Saccharomyces cerevisiae RAD6 Ubiquitin-conjugating enzyme E2 2

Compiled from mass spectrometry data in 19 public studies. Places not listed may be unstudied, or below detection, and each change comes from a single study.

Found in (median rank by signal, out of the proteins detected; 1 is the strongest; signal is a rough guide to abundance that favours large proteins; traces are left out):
colonies	#1100 of 2500 (1 study)
cultured cells	#2200 of 4000 (18 studies, middle half 1900 to 2300)

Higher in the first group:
rrp6 deletion vs wild type, both naive, in Saccharomyces cerevisiae BY4741 rrp6 deletion cells vs Saccharomyces cerevisiae BY4741 wild-type cells: 1.6× (n=4)
desiccated and rehydrated soluble fraction vs total lysate, in clarified lysate of Saccharomyces cerevisiae BY4742 cells from log-phase culture: 1.7× (n=3)
strain YSy764 vs wild-type BY4741, both in SCG medium, in Saccharomyces cerevisiae cells: 1.9× (n=3)